## mutd-1, Biogenesis of lysosome-related organelles complex 1 subunit 5 in Caenorhabditis elegans

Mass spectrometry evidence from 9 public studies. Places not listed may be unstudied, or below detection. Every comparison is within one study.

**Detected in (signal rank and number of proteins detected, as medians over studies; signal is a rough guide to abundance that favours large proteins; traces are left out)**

young adult | no. 2600 of 4900 (1 study)
whole animal | no. 2500 of 4300 (1 study)
whole organism | no. 2900 of 4800 (2 studies, 2300 to 3500)
whole body | no. 3600 of 5200 (4 studies, 3200 to 4200)

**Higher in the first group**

added Sip1 vs no added chaperone, in soluble fraction of lysate from non-synchronized hsp-17 deletion Caenorhabditis elegans heated at 37 °C: 1.6x (n=4)
day 5 vs day 1 of adulthood, wild type, in whole adult C. elegans worms: 1.8x (n=4)
adult day 12 vs adult day 2, both control RNAi, in whole adult Caenorhabditis elegans worms fed E. coli HT115: 3.5x (n=5)

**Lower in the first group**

tif-1A RNAi vs control RNAi at adult day 12, in whole adult Caenorhabditis elegans worms fed E. coli HT115: 3x (n=5)